## Proteins co-purifying with FLAG-tagged NCOA7-AS from human U87-MG glioblastoma cells

NCOA7-AS is the short, interferon-inducible isoform of nuclear receptor coactivator 7. It carries a TLDc domain, restricts influenza A virus entry by blocking fusion of viral and endosomal membranes, and makes endolysosomal compartments more acidic. To find its partners, a triple-FLAG-tagged NCOA7-AS was stably expressed in U87-MG glioblastoma cells and pulled down with anti-FLAG beads. These pull-downs were compared with ones from cells expressing untagged NCOA7-AS, so proteins that stick to the beads on their own are subtracted.

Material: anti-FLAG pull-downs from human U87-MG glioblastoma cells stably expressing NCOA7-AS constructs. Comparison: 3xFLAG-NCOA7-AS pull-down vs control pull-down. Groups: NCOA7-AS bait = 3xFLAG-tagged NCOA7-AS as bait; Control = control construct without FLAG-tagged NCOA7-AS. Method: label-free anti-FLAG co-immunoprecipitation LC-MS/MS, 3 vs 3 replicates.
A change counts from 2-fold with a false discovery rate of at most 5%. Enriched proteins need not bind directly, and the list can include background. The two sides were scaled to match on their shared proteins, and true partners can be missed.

Of 1533 proteins tested, 22 were enriched.

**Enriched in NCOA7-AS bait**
gene,accession,protein,fold change,replicates agreeing
SNX6,Q9UNH7,Sorting nexin-6,700x,3/3
NCOA7,Q8NI08,Nuclear receptor coactivator 7,620x,3/3
SNX2,O60749,Sorting nexin-2,600x,3/3
SNX5,Q9Y5X3,Sorting nexin-5,550x,3/3
SNX1,Q13596,Sorting nexin-1,430x,3/3
MTHFD2,P13995,"Bifunctional methylenetetrahydrofolate dehydrogenase/cyclohydrolase, mitochondrial",100x,3/3
ATP6V1D,Q9Y5K8,V-type proton ATPase subunit D,53x,3/3
ATP6V1C1,P21283,V-type proton ATPase subunit C 1,43x,3/3
ACSS2,Q9NR19,"Acetyl-coenzyme A synthetase, cytoplasmic",39x,3/3
ATP6V1E1,P36543,V-type proton ATPase subunit E 1,35x,3/3
ATP6V1B2,P21281,"V-type proton ATPase subunit B, brain isoform",34x,3/3
ATP6V1A,P38606,V-type proton ATPase catalytic subunit A,29x,3/3
DUT,P33316,"Deoxyuridine 5'-triphosphate nucleotidohydrolase, mitochondrial",21x,3/3
ATP6V1G1,O75348,V-type proton ATPase subunit G 1,20x,3/3
PCBP1,Q15365,Poly(rC)-binding protein 1,19x,3/3
HSPA1B/HSPA1A,P0DMV9,Heat shock 70 kDa protein 1B,16x,3/3
RIC8A,Q9NPQ8,Chaperone Ric-8A,13x,3/3
SF3B3,Q15393,Splicing factor 3B subunit 3,12x,3/3
MCM7,P33993,DNA replication licensing factor MCM7,7.5x,3/3
PFKP,Q01813,"ATP-dependent 6-phosphofructokinase, platelet type",5.1x,3/3
HSPA8,P11142,Heat shock cognate 71 kDa protein,4.6x,3/3
SEC13,P55735,Protein SEC13 homolog,4.2x,3/3

Besides the bait itself, the sorting nexins SNX1, SNX2, SNX5 and SNX6 are among the most enriched proteins; they belong to the SNX-BAR family that returns cargo from endosomes to the trans-Golgi network. Six subunits of the cytoplasmic V1 sector of the vacuolar ATPase (A, B2, C1, D, E1 and G1) are also enriched, in line with the proton pump that acidifies endosomes. The bait was overexpressed from a lentiviral vector, and the heat shock chaperones HSPA1A/HSPA1B and HSPA8 often co-purify with overexpressed proteins.